Arabidopsis thaliana PDIL2-2, Protein disulfide-isomerase like 2-2

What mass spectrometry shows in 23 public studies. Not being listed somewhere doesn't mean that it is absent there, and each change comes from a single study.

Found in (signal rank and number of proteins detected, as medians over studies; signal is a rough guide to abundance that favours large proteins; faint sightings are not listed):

* seed: #1500 of 7800 (1 study)
* shoot: #1800 of 6000 (3 studies, 1600 to 2700)
* root: #1900 of 6600 (5 studies, 1300 to 2900)
* cell suspension culture: #2000 of 4800 (1 study)
* dry seed: #1600 of 2800 (1 study)
* mature pollen: #1900 of 3700 (1 study)
* seedling: #2500 of 5200 (8 studies, middle half 2100 to 2900)
* whole plant: #2500 of 4600 (4 studies, 1700 to 3500)

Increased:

* leaves of 28-day-old Arabidopsis thaliana plants | pNHP1 line vs wild type | 3.6-fold (n=3)
* leaves of 28-day-old Arabidopsis thaliana plants | pNHP2 line vs wild type | 3-fold (n=3)
* seeds of Arabidopsis thaliana accession Cvi-0 vs seeds of Arabidopsis thaliana accession Col-0 | Cvi-0 vs Col-0, imbibed seeds, monosomal fraction | 2.7-fold (n=3)

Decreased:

* Arabidopsis thaliana suspension cell cultures | phosphate vs phosphate-starved | 2-fold (n=4)
* Arabidopsis thaliana Col-0 plants | carbon starvation vs control with carbon | 2.8-fold (n=4)
* Arabidopsis thaliana Col-0 plants | nitrogen starvation vs control with nitrogen | 3.8-fold (n=4)
* Arabidopsis thaliana plants | nitrogen starvation vs control with nitrogen, in atg5 knockout | 2.3-fold (n=4)
* Arabidopsis thaliana plants | carbon starvation vs control with carbon, in atg7 knockout | 1.9-fold (n=4); this study has 3 more such comparisons